## Homo sapiens IZUMO4 (Izumo sperm-egg fusion protein 4)

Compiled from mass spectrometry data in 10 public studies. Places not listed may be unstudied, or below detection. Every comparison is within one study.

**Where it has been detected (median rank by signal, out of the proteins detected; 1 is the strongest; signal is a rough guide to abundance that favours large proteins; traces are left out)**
sperm | no. 170 of 2600 (9 studies, middle half 96 to 720)
semen | no. 340 of 1800 (1 study)
testis | no. 2400 of 5700 (1 study)